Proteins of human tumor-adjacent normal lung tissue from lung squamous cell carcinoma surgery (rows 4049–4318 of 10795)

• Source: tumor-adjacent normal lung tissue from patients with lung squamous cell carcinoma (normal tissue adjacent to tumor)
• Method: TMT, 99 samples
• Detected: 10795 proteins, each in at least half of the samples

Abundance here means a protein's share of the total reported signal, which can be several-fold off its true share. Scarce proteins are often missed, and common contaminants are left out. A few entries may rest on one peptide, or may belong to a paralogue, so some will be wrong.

| Rank | Symbol | Accession | Protein | Share (ppm) | Seen in |
| --- | --- | --- | --- | --- | --- |
| 4049 | STX17 | P56962 | Syntaxin-17 | 31 | 99/99 |
| 4050 | F11 | P03951 | Coagulation factor XI | 31 | 99/99 |
| 4051 | ELMOD2 | Q8IZ81 | ELMO domain-containing protein 2 | 31 | 99/99 |
| 4052 | PTRHD1 | Q6GMV3 | Putative peptidyl-tRNA hydrolase PTRHD1 | 31 | 99/99 |
| 4053 | PRF1 | P14222 | Perforin-1 | 31 | 99/99 |
| 4054 | HAT1 | O14929 | Histone acetyltransferase type B catalytic subunit | 31 | 99/99 |
| 4055 | DDX19A | Q9NUU7 | ATP-dependent RNA helicase DDX19A | 31 | 99/99 |
| 4056 | COMP | P49747 | Cartilage oligomeric matrix protein | 31 | 99/99 |
| 4057 | CRNKL1 | Q9BZJ0 | Crooked neck-like protein 1 | 31 | 99/99 |
| 4058 | HIKESHI | Q53FT3 | Protein Hikeshi | 31 | 99/99 |
| 4059 | TTC21B | Q7Z4L5 | Tetratricopeptide repeat protein 21B | 31 | 99/99 |
| 4060 | CORO2B | Q9UQ03 | Coronin-2B | 30 | 99/99 |
| 4061 | RTF2 | Q9BY42 | Replication termination factor 2 | 30 | 99/99 |
| 4062 | RDH13 | Q8NBN7 | Retinol dehydrogenase 13 | 30 | 99/99 |
| 4063 | PLOD2 | O00469 | Procollagen-lysine,2-oxoglutarate 5-dioxygenase 2 | 30 | 99/99 |
| 4064 | PARD6B | Q9BYG5 | Partitioning defective 6 homolog beta | 30 | 99/99 |
| 4065 | MAPKAPK3 | Q16644 | MAP kinase-activated protein kinase 3 | 30 | 99/99 |
| 4066 | NBN | O60934 | Nibrin | 30 | 99/99 |
| 4067 | DTNB | O60941 | Dystrobrevin beta | 30 | 99/99 |
| 4068 | TTF2 | Q9UNY4 | Transcription termination factor 2 | 30 | 99/99 |
| 4069 | CYP2S1 | Q96SQ9 | Cytochrome P450 2S1 | 30 | 99/99 |
| 4070 | ADIPOQ | Q15848 | Adiponectin | 30 | 99/99 |
| 4071 | UFSP2 | Q9NUQ7 | Ufm1-specific protease 2 | 30 | 99/99 |
| 4072 | AGPAT2 | O15120 | 1-acyl-sn-glycerol-3-phosphate acyltransferase beta | 30 | 99/99 |
| 4073 | GJA1 | P17302 | Gap junction alpha-1 protein | 30 | 99/99 |
| 4074 | DYNC2H1 | Q8NCM8 | Cytoplasmic dynein 2 heavy chain 1 | 30 | 99/99 |
| 4075 | IGLV10-54 | A0A075B6I4 | Immunoglobulin lambda variable 10-54 | 30 | 77/99 |
| 4076 | TRAPPC2L | Q9UL33 | Trafficking protein particle complex subunit 2-like protein | 30 | 99/99 |
| 4077 | TMX4 | Q9H1E5 | Thioredoxin-related transmembrane protein 4 | 30 | 99/99 |
| 4078 | TBL3 | Q12788 | Transducin beta-like protein 3 | 30 | 99/99 |
| 4079 | CHMP6 | Q96FZ7 | Charged multivesicular body protein 6 | 30 | 99/99 |
| 4080 | PIEZO1 | Q92508 | Piezo-type mechanosensitive ion channel component 1 | 30 | 99/99 |
| 4081 | ARSB | P15848 | Arylsulfatase B | 30 | 99/99 |
| 4082 | LRSAM1 | Q6UWE0 | E3 ubiquitin-protein ligase LRSAM1 | 30 | 99/99 |
| 4083 | HVCN1 | Q96D96 | Voltage-gated hydrogen channel 1 | 30 | 99/99 |
| 4084 | AFAP1 | Q8N556 | Actin filament-associated protein 1 | 30 | 99/99 |
| 4085 | AACS | Q86V21 | Acetoacetyl-CoA synthetase | 30 | 99/99 |
| 4086 | USP11 | P51784 | Ubiquitin carboxyl-terminal hydrolase 11 | 30 | 99/99 |
| 4087 | UBR5 | O95071 | E3 ubiquitin-protein ligase UBR5 | 30 | 99/99 |
| 4088 | BRD3 | Q15059 | Bromodomain-containing protein 3 | 30 | 99/99 |
| 4089 | NLN | Q9BYT8 | Neurolysin, mitochondrial | 30 | 99/99 |
| 4090 | JMJD1C | Q15652 | Probable JmjC domain-containing histone demethylation protein 2C | 30 | 99/99 |
| 4091 | NFS1 | Q9Y697 | Cysteine desulfurase | 30 | 99/99 |
| 4092 | ARL8A | Q96BM9 | ADP-ribosylation factor-like protein 8A | 30 | 99/99 |
| 4093 | EFL1 | Q7Z2Z2 | Elongation factor-like GTPase 1 | 30 | 99/99 |
| 4094 | POLR1C | O15160 | DNA-directed RNA polymerases I and III subunit RPAC1 | 30 | 99/99 |
| 4095 | PUS1 | Q9Y606 | Pseudouridylate synthase 1 homolog | 30 | 99/99 |
| 4096 | ALB | P02768 | Albumin | 30 | 99/99 |
| 4097 | PPFIA1 | Q13136 | Liprin-alpha-1 | 30 | 99/99 |
| 4098 | DDX28 | Q9NUL7 | Probable ATP-dependent RNA helicase DDX28 | 30 | 99/99 |
| 4099 | MMP8 | P22894 | Neutrophil collagenase | 30 | 99/99 |
| 4100 | BCAR1 | P56945 | Breast cancer anti-estrogen resistance protein 1 | 30 | 99/99 |
| 4101 | TSC22D4 | Q9Y3Q8 | TSC22 domain family protein 4 | 30 | 99/99 |
| 4102 | EXOC6 | Q8TAG9 | Exocyst complex component 6 | 30 | 99/99 |
| 4103 | MRPL39 | Q9NYK5 | Large ribosomal subunit protein mL39 | 30 | 99/99 |
| 4104 | CGGBP1 | Q9UFW8 | CGG triplet repeat-binding protein 1 | 30 | 99/99 |
| 4105 | HTRA2 | O43464 | Serine protease HTRA2, mitochondrial | 30 | 99/99 |
| 4106 | MIF4GD | A9UHW6 | MIF4G domain-containing protein | 30 | 99/99 |
| 4107 | SLC43A2 | Q8N370 | Large neutral amino acids transporter small subunit 4 | 30 | 99/99 |
| 4108 | IGKV3D-15 | A0A087WSY6 | Immunoglobulin kappa variable 3D-15 | 30 | 99/99 |
| 4109 | MYL3 | P08590 | Myosin light chain 3 | 30 | 99/99 |
| 4110 | TAF7 | Q15545 | Transcription initiation factor TFIID subunit 7 | 30 | 99/99 |
| 4111 | TRMT6 | Q9UJA5 | tRNA (adenine(58)-N(1))-methyltransferase non-catalytic subunit TRM6 | 30 | 99/99 |
| 4112 | HAPLN1 | P10915 | Hyaluronan and proteoglycan link protein 1 | 30 | 99/99 |
| 4113 | IREB2 | P48200 | Iron-responsive element-binding protein 2 | 30 | 99/99 |
| 4114 | NAGLU | P54802 | Alpha-N-acetylglucosaminidase | 30 | 99/99 |
| 4115 | ACSF3 | Q4G176 | Malonate--CoA ligase ACSF3, mitochondrial | 30 | 99/99 |
| 4116 | PHKB | Q93100 | Phosphorylase b kinase regulatory subunit beta | 30 | 99/99 |
| 4117 | OXR1 | Q8N573 | Oxidation resistance protein 1 | 30 | 99/99 |
| 4118 | RHOB | P62745 | Rho-related GTP-binding protein RhoB | 30 | 99/99 |
| 4119 | STK26 | Q9P289 | Serine/threonine-protein kinase 26 | 30 | 99/99 |
| 4120 | RIPOR1 | Q6ZS17 | Rho family-interacting cell polarization regulator 1 | 30 | 99/99 |
| 4121 | PPP2R5C | Q13362 | Serine/threonine-protein phosphatase 2A 56 kDa regulatory subunit gamma isoform | 30 | 99/99 |
| 4122 | YES1 | P07947 | Tyrosine-protein kinase Yes | 30 | 99/99 |
| 4123 | POGLUT1 | Q8NBL1 | Protein O-glucosyltransferase 1 | 30 | 99/99 |
| 4124 | TRIM2 | Q9C040 | Tripartite motif-containing protein 2 | 30 | 99/99 |
| 4125 | EMC4 | Q5J8M3 | ER membrane protein complex subunit 4 | 29 | 99/99 |
| 4126 | RAB22A | Q9UL26 | Ras-related protein Rab-22A | 29 | 99/99 |
| 4127 | SCFD2 | Q8WU76 | Sec1 family domain-containing protein 2 | 29 | 99/99 |
| 4128 | MOCS3 | O95396 | Adenylyltransferase and sulfurtransferase MOCS3 | 29 | 99/99 |
| 4129 | AMDHD2 | Q9Y303 | N-acetylglucosamine-6-phosphate deacetylase | 29 | 99/99 |
| 4130 | RBSN | Q9H1K0 | Rabenosyn-5 | 29 | 99/99 |
| 4131 | TENT5C | Q5VWP2 | Terminal nucleotidyltransferase 5C | 29 | 99/99 |
| 4132 | COL5A1 | P20908 | Collagen alpha-1(V) chain | 29 | 99/99 |
| 4133 | CNOT2 | Q9NZN8 | CCR4-NOT transcription complex subunit 2 | 29 | 99/99 |
| 4134 | AFG2B | Q9BVQ7 | ATPase family gene 2 protein homolog B | 29 | 99/99 |
| 4135 | SRBD1 | Q8N5C6 | S1 RNA-binding domain-containing protein 1 | 29 | 99/99 |
| 4136 | THOC5 | Q13769 | THO complex subunit 5 | 29 | 99/99 |
| 4137 | SCRN3 | Q0VDG4 | Secernin-3 | 29 | 99/99 |
| 4138 | PREX1 | Q8TCU6 | Phosphatidylinositol 3,4,5-trisphosphate-dependent Rac exchanger 1 protein | 29 | 99/99 |
| 4139 | SLAIN2 | Q9P270 | SLAIN motif-containing protein 2 | 29 | 99/99 |
| 4140 | UTP20 | O75691 | Small subunit processome component 20 homolog | 29 | 99/99 |
| 4141 | PALD1 | Q9ULE6 | Paladin | 29 | 99/99 |
| 4142 | STARD7 | Q9NQZ5 | StAR-related lipid transfer protein 7, mitochondrial | 29 | 99/99 |
| 4143 | IVL | P07476 | Involucrin | 29 | 99/99 |
| 4144 | CDK4 | P11802 | Cyclin-dependent kinase 4 | 29 | 99/99 |
| 4145 | TCEAL4 | Q96EI5 | Transcription elongation factor A protein-like 4 | 29 | 99/99 |
| 4146 | SETDB1 | Q15047 | Histone-lysine N-methyltransferase SETDB1 | 29 | 99/99 |
| 4147 | PKD1 | P98161 | Polycystin-1 | 29 | 90/99 |
| 4148 | ZMYND8 | Q9ULU4 | MYND-type zinc finger-containing chromatin reader ZMYND8 | 29 | 99/99 |
| 4149 | PEAK1 | Q9H792 | Inactive tyrosine-protein kinase PEAK1 | 29 | 99/99 |
| 4150 | COG4 | Q9H9E3 | Conserved oligomeric Golgi complex subunit 4 | 29 | 99/99 |
| 4151 | OARD1 | Q9Y530 | ADP-ribose glycohydrolase OARD1 | 29 | 99/99 |
| 4152 | CRYZL1 | O95825 | Quinone oxidoreductase-like protein 1 | 29 | 99/99 |
| 4153 | GAB2 | Q9UQC2 | GRB2-associated-binding protein 2 | 29 | 99/99 |
| 4154 | MMS19 | Q96T76 | MMS19 nucleotide excision repair protein homolog | 29 | 99/99 |
| 4155 | FETUB | Q9UGM5 | Fetuin-B | 29 | 99/99 |
| 4156 | SPG21 | Q9NZD8 | Maspardin | 29 | 99/99 |
| 4157 | GUCY1A2 | P33402 | Guanylate cyclase soluble subunit alpha-2 | 29 | 99/99 |
| 4158 | ANKMY2 | Q8IV38 | Ankyrin repeat and MYND domain-containing protein 2 | 29 | 99/99 |
| 4159 | CIAO2B | Q9Y3D0 | Cytosolic iron-sulfur assembly component 2B | 29 | 99/99 |
| 4160 | ARHGAP26 | Q9UNA1 | Rho GTPase-activating protein 26 | 29 | 99/99 |
| 4161 | MTR | Q99707 | Methionine synthase | 29 | 99/99 |
| 4162 | LRCH4 | O75427 | Leucine-rich repeat and calponin homology domain-containing protein 4 | 29 | 99/99 |
| 4163 | CEP135 | Q66GS9 | Centrosomal protein of 135 kDa | 29 | 99/99 |
| 4164 | IGLV3-25 | P01717 | Immunoglobulin lambda variable 3-25 | 29 | 99/99 |
| 4165 | ELP3 | Q9H9T3 | Elongator complex protein 3 | 29 | 99/99 |
| 4166 | PPIP5K2 | O43314 | Inositol hexakisphosphate and diphosphoinositol-pentakisphosphate kinase 2 | 29 | 99/99 |
| 4167 | RNF214 | Q8ND24 | RING finger protein 214 | 29 | 99/99 |
| 4168 | CEMIP2 | Q9UHN6 | Cell surface hyaluronidase CEMIP2 | 29 | 99/99 |
| 4169 | CHD3 | Q12873 | Chromodomain-helicase-DNA-binding protein 3 | 29 | 99/99 |
| 4170 | COQ9 | O75208 | Ubiquinone biosynthesis protein COQ9, mitochondrial | 29 | 99/99 |
| 4171 | ARHGEF16 | Q5VV41 | Rho guanine nucleotide exchange factor 16 | 29 | 99/99 |
| 4172 | IGHV3-43 | A0A0B4J1X8 | Immunoglobulin heavy variable 3-43 | 29 | 99/99 |
| 4173 | BIN3 | Q9NQY0 | Bridging integrator 3 | 29 | 99/99 |
| 4174 | ANKZF1 | Q9H8Y5 | tRNA endonuclease ANKZF1 | 29 | 99/99 |
| 4175 | NDUFB1 | O75438 | NADH dehydrogenase [ubiquinone] 1 beta subcomplex subunit 1 | 29 | 99/99 |
| 4176 | SGPL1 | O95470 | Sphingosine-1-phosphate lyase 1 | 29 | 99/99 |
| 4177 | COG8 | Q96MW5 | Conserved oligomeric Golgi complex subunit 8 | 29 | 99/99 |
| 4178 | COL7A1 | Q02388 | Collagen alpha-1(VII) chain | 29 | 99/99 |
| 4179 | BLOC1S2 | Q6QNY1 | Biogenesis of lysosome-related organelles complex 1 subunit 2 | 29 | 99/99 |
| 4180 | PECR | Q9BY49 | Peroxisomal trans-2-enoyl-CoA reductase | 29 | 99/99 |
| 4181 | MRPS34 | P82930 | Small ribosomal subunit protein mS34 | 29 | 99/99 |
| 4182 | ENSG00000124228 | ENSG00000124228 |  | 29 | 99/99 |
| 4183 | CHMP4A | Q9BY43 | Charged multivesicular body protein 4a | 29 | 99/99 |
| 4184 | KIDINS220 | Q9ULH0 | Kinase D-interacting substrate of 220 kDa | 29 | 99/99 |
| 4185 | SLC27A1 | Q6PCB7 | Long-chain fatty acid transport protein 1 | 29 | 99/99 |
| 4186 | CALCOCO2 | Q13137 | Calcium-binding and coiled-coil domain-containing protein 2 | 29 | 99/99 |
| 4187 | ERMP1 | Q7Z2K6 | Endoplasmic reticulum metallopeptidase 1 | 29 | 99/99 |
| 4188 | PTPRE | P23469 | Receptor-type tyrosine-protein phosphatase epsilon | 29 | 99/99 |
| 4189 | MACO1 | Q8N5G2 | Macoilin | 29 | 99/99 |
| 4190 | ADGRF5 | Q8IZF2 | Adhesion G protein-coupled receptor F5 | 29 | 99/99 |
| 4191 | SFRP2 | Q96HF1 | Secreted frizzled-related protein 2 | 29 | 99/99 |
| 4192 | GBP5 | Q96PP8 | Guanylate-binding protein 5 | 29 | 99/99 |
| 4193 | ARMC8 | Q8IUR7 | Armadillo repeat-containing protein 8 | 29 | 99/99 |
| 4194 | GTF2F1 | P35269 | General transcription factor IIF subunit 1 | 29 | 99/99 |
| 4195 | CBR4 | Q8N4T8 | 3-oxoacyl-[acyl-carrier-protein] reductase | 29 | 99/99 |
| 4196 | ENO3 | P13929 | Beta-enolase | 29 | 99/99 |
| 4197 | NUDT14 | O95848 | Uridine diphosphate glucose pyrophosphatase NUDT14 | 29 | 99/99 |
| 4198 | ATRX | P46100 | Transcriptional regulator ATRX | 29 | 99/99 |
| 4199 | GTF3C2 | Q8WUA4 | General transcription factor 3C polypeptide 2 | 29 | 99/99 |
| 4200 | MIOS | Q9NXC5 | GATOR2 complex protein MIOS | 29 | 99/99 |
| 4201 | PIK3CB | P42338 | Phosphatidylinositol 4,5-bisphosphate 3-kinase catalytic subunit beta isoform | 29 | 99/99 |
| 4202 | MTMR1 | Q13613 | Phosphatidylinositol-3-phosphate phosphatase MTMR1 | 29 | 99/99 |
| 4203 | NF1 | P21359 | Neurofibromin | 29 | 99/99 |
| 4204 | TRIM32 | Q13049 | E3 ubiquitin-protein ligase TRIM32 | 29 | 99/99 |
| 4205 | SEPHS2 | Q99611 | Selenide, water dikinase 2 | 28 | 99/99 |
| 4206 | MRPL11 | Q9Y3B7 | Large ribosomal subunit protein uL11m | 28 | 99/99 |
| 4207 | CASKIN2 | Q8WXE0 | Caskin-2 | 28 | 99/99 |
| 4208 | ENPEP | Q07075 | Glutamyl aminopeptidase | 28 | 99/99 |
| 4209 | ANO10 | Q9NW15 | Anoctamin-10 | 28 | 99/99 |
| 4210 | NEB | P20929 | Nebulin | 28 | 86/99 |
| 4211 | MBD1 | Q9UIS9 | Methyl-CpG-binding domain protein 1 | 28 | 99/99 |
| 4212 | ZNF706 | Q9Y5V0 | Zinc finger protein 706 | 28 | 99/99 |
| 4213 | COL5A2 | P05997 | Collagen alpha-2(V) chain | 28 | 99/99 |
| 4214 | RBM26 | Q5T8P6 | RNA-binding protein 26 | 28 | 99/99 |
| 4215 | ASAP1 | Q9ULH1 | Arf-GAP with SH3 domain, ANK repeat and PH domain-containing protein 1 | 28 | 99/99 |
| 4216 | GMIP | Q9P107 | GEM-interacting protein | 28 | 99/99 |
| 4217 | CASC3 | O15234 | Protein CASC3 | 28 | 99/99 |
| 4218 | WDFY4 | Q6ZS81 | WD repeat- and FYVE domain-containing protein 4 | 28 | 99/99 |
| 4219 | CDC23 | Q9UJX2 | Cell division cycle protein 23 homolog | 28 | 99/99 |
| 4220 | ASPA | P45381 | Aspartoacylase | 28 | 99/99 |
| 4221 | IRF9 | Q00978 | Interferon regulatory factor 9 | 28 | 99/99 |
| 4222 | TRMT10C | Q7L0Y3 | tRNA methyltransferase 10 homolog C | 28 | 99/99 |
| 4223 | NUPR1 | O60356 | Nuclear protein 1 | 28 | 99/99 |
| 4224 | MAB21L4 | Q08AI8 | Protein mab-21-like 4 | 28 | 99/99 |
| 4225 | PPP4R1 | Q8TF05 | Serine/threonine-protein phosphatase 4 regulatory subunit 1 | 28 | 99/99 |
| 4226 | RNASEH2B | Q5TBB1 | Ribonuclease H2 subunit B | 28 | 99/99 |
| 4227 | WIPF2 | Q8TF74 | WAS/WASL-interacting protein family member 2 | 28 | 99/99 |
| 4228 | PDCL3 | Q9H2J4 | Phosducin-like protein 3 | 28 | 99/99 |
| 4229 | IGHV1-18 | A0A0C4DH31 | Immunoglobulin heavy variable 1-18 | 28 | 99/99 |
| 4230 | EXOSC2 | Q13868 | Exosome complex component RRP4 | 28 | 99/99 |
| 4231 | MRPL46 | Q9H2W6 | Large ribosomal subunit protein mL46 | 28 | 99/99 |
| 4232 | TUBG1 | P23258 | Tubulin gamma-1 chain | 28 | 99/99 |
| 4233 | ERCC3 | P19447 | General transcription and DNA repair factor IIH helicase/translocase subunit XPB | 28 | 99/99 |
| 4234 | DDB2 | Q92466 | DNA damage-binding protein 2 | 28 | 99/99 |
| 4235 | ATL2 | Q8NHH9 | Atlastin-2 | 28 | 99/99 |
| 4236 | ZFYVE19 | Q96K21 | Abscission/NoCut checkpoint regulator | 28 | 99/99 |
| 4237 | ZAP70 | P43403 | Tyrosine-protein kinase ZAP-70 | 28 | 99/99 |
| 4238 | MFF | Q9GZY8 | Mitochondrial fission factor | 28 | 99/99 |
| 4239 | SMARCA4 | P51532 | SWI/SNF-related matrix-associated actin-dependent regulator of chromatin subfamily A member 4 | 28 | 99/99 |
| 4240 | NUP188 | Q5SRE5 | Nucleoporin NUP188 | 28 | 99/99 |
| 4241 | ESRP1 | Q6NXG1 | Epithelial splicing regulatory protein 1 | 28 | 99/99 |
| 4242 | NELFA | Q9H3P2 | Negative elongation factor A | 28 | 99/99 |
| 4243 | IRF2BPL | Q9H1B7 | Probable E3 ubiquitin-protein ligase IRF2BPL | 28 | 99/99 |
| 4244 | AQR | O60306 | RNA helicase aquarius | 28 | 99/99 |
| 4245 | COBL | O75128 | Protein cordon-bleu | 28 | 99/99 |
| 4246 | ENSG00000173064 | ENSG00000173064 |  | 28 | 99/99 |
| 4247 | TMA16 | Q96EY4 | Translation machinery-associated protein 16 | 28 | 99/99 |
| 4248 | FAM118B | Q9BPY3 | Protein FAM118B | 28 | 99/99 |
| 4249 | TBC1D22A | Q8WUA7 | TBC1 domain family member 22A | 28 | 99/99 |
| 4250 | NMRAL1 | Q9HBL8 | NmrA-like family domain-containing protein 1 | 28 | 99/99 |
| 4251 | DNAJC16 | Q9Y2G8 | DnaJ homolog subfamily C member 16 | 28 | 99/99 |
| 4252 | NEDD4 | P46934 | E3 ubiquitin-protein ligase NEDD4 | 28 | 99/99 |
| 4253 | PPP1R13L | Q8WUF5 | RelA-associated inhibitor | 28 | 99/99 |
| 4254 | TBC1D23 | Q9NUY8 | TBC1 domain family member 23 | 28 | 99/99 |
| 4255 | LDAF1 | Q96B96 | Lipid droplet assembly factor 1 | 28 | 99/99 |
| 4256 | MSLN | Q13421 | Mesothelin | 28 | 99/99 |
| 4257 | CAMK1 | Q14012 | Calcium/calmodulin-dependent protein kinase type 1 | 28 | 99/99 |
| 4258 | FER | P16591 | Tyrosine-protein kinase Fer | 28 | 99/99 |
| 4259 | STK39 | Q9UEW8 | STE20/SPS1-related proline-alanine-rich protein kinase | 28 | 99/99 |
| 4260 | RPAP3 | Q9H6T3 | RNA polymerase II-associated protein 3 | 28 | 99/99 |
| 4261 | BCR | P11274 | Breakpoint cluster region protein | 28 | 99/99 |
| 4262 | MRPS22 | P82650 | Small ribosomal subunit protein mS22 | 28 | 99/99 |
| 4263 | LSR | Q86X29 | Lipolysis-stimulated lipoprotein receptor | 28 | 99/99 |
| 4264 | BCCIP | Q9P287 | BRCA2 and CDKN1A-interacting protein | 28 | 99/99 |
| 4265 | GDE1 | Q9NZC3 | Glycerophosphodiester phosphodiesterase 1 | 28 | 99/99 |
| 4266 | NELFCD | Q8IXH7 | Negative elongation factor C/D | 28 | 99/99 |
| 4267 | PRPF38A | Q8NAV1 | Pre-mRNA-splicing factor 38A | 28 | 99/99 |
| 4268 | SAP130 | Q9H0E3 | Histone deacetylase complex subunit SAP130 | 28 | 99/99 |
| 4269 | DSC2 | Q02487 | Desmocollin-2 | 28 | 99/99 |
| 4270 | RDH11 | Q8TC12 | Retinol dehydrogenase 11 | 28 | 99/99 |
| 4271 | MRPS9 | P82933 | Small ribosomal subunit protein uS9m | 28 | 99/99 |
| 4272 | PPIE | Q9UNP9 | Peptidyl-prolyl cis-trans isomerase E | 28 | 99/99 |
| 4273 | NFIB | O00712 | Nuclear factor 1 B-type | 28 | 99/99 |
| 4274 | PWP1 | Q13610 | Periodic tryptophan protein 1 homolog | 28 | 99/99 |
| 4275 | PNO1 | Q9NRX1 | RNA-binding protein PNO1 | 28 | 99/99 |
| 4276 | SNX17 | Q15036 | Sorting nexin-17 | 28 | 99/99 |
| 4277 | PYGM | P11217 | Glycogen phosphorylase, muscle form | 28 | 99/99 |
| 4278 | SIAE | Q9HAT2 | Sialate O-acetylesterase | 28 | 99/99 |
| 4279 | JAK1 | P23458 | Tyrosine-protein kinase JAK1 | 28 | 99/99 |
| 4280 | ZMYND11 | Q15326 | Zinc finger MYND domain-containing protein 11 | 28 | 99/99 |
| 4281 | TBC1D4 | O60343 | TBC1 domain family member 4 | 28 | 99/99 |
| 4282 | C9orf78 | Q9NZ63 | Splicing factor C9orf78 | 27 | 99/99 |
| 4283 | MOXD1 | Q6UVY6 | DBH-like monooxygenase protein 1 | 27 | 99/99 |
| 4284 | KIF13A | Q9H1H9 | Kinesin-like protein KIF13A | 27 | 99/99 |
| 4285 | MYO1E | Q12965 | Unconventional myosin-Ie | 27 | 99/99 |
| 4286 | RHOT1 | Q8IXI2 | Mitochondrial Rho GTPase 1 | 27 | 99/99 |
| 4287 | SPEN | Q96T58 | Msx2-interacting protein | 27 | 99/99 |
| 4288 | TRIM38 | O00635 | E3 ubiquitin-protein ligase TRIM38 | 27 | 99/99 |
| 4289 | PYROXD2 | Q8N2H3 | Pyridine nucleotide-disulfide oxidoreductase domain-containing protein 2 | 27 | 99/99 |
| 4290 | GALC | P54803 | Galactocerebrosidase | 27 | 99/99 |
| 4291 | GTF3C5 | Q9Y5Q8 | General transcription factor 3C polypeptide 5 | 27 | 99/99 |
| 4292 | FGD4 | Q96M96 | FYVE, RhoGEF and PH domain-containing protein 4 | 27 | 99/99 |
| 4293 | MIB1 | Q86YT6 | E3 ubiquitin-protein ligase MIB1 | 27 | 99/99 |
| 4294 | DIS3L2 | Q8IYB7 | DIS3-like exonuclease 2 | 27 | 99/99 |
| 4295 | MYL1 | P05976 | Myosin light chain 1/3, skeletal muscle isoform | 27 | 99/99 |
| 4296 | CUTC | Q9NTM9 | Copper homeostasis protein cutC homolog | 27 | 99/99 |
| 4297 | CENPV | Q7Z7K6 | Centromere protein V | 27 | 99/99 |
| 4298 | SMG8 | Q8ND04 | Nonsense-mediated mRNA decay factor SMG8 | 27 | 99/99 |
| 4299 | EEF1E1 | O43324 | Eukaryotic translation elongation factor 1 epsilon-1 | 27 | 99/99 |
| 4300 | MYL11 | Q96A32 | Myosin regulatory light chain 11 | 27 | 82/99 |
| 4301 | PLAT | P00750 | Tissue-type plasminogen activator | 27 | 99/99 |
| 4302 | VPS50 | Q96JG6 | Syndetin | 27 | 99/99 |
| 4303 | POGZ | Q7Z3K3 | Pogo transposable element with ZNF domain | 27 | 99/99 |
| 4304 | PHAX | Q9H814 | Phosphorylated adapter RNA export protein | 27 | 99/99 |
| 4305 | CREB3L4 | Q8TEY5 | Cyclic AMP-responsive element-binding protein 3-like protein 4 | 27 | 86/99 |
| 4306 | RNASEH2A | O75792 | Ribonuclease H2 subunit A | 27 | 99/99 |
| 4307 | ZC3H13 | Q5T200 | Zinc finger CCCH domain-containing protein 13 | 27 | 99/99 |
| 4308 | ANKRD35 | Q8N283 | Ankyrin repeat domain-containing protein 35 | 27 | 99/99 |
| 4309 | AGO1 | Q9UL18 | Protein argonaute-1 | 27 | 99/99 |
| 4310 | HDAC4 | P56524 | Histone deacetylase 4 | 27 | 99/99 |
| 4311 | CCDC88B | A6NC98 | Coiled-coil domain-containing protein 88B | 27 | 99/99 |
| 4312 | TRAF6 | Q9Y4K3 | TNF receptor-associated factor 6 | 27 | 99/99 |
| 4313 | HPF1 | Q9NWY4 | Histone PARylation factor 1 | 27 | 99/99 |
| 4314 | C12orf57 | Q99622 | Protein C10 | 27 | 99/99 |
| 4315 | ZFP36L1 | Q07352 | mRNA decay activator protein ZFP36L1 | 27 | 99/99 |
| 4316 | RIPK2 | O43353 | Receptor-interacting serine/threonine-protein kinase 2 | 27 | 99/99 |
| 4317 | INTS13 | Q9NVM9 | Integrator complex subunit 13 | 27 | 99/99 |
| 4318 | DDX51 | Q8N8A6 | ATP-dependent RNA helicase DDX51 | 27 | 99/99 |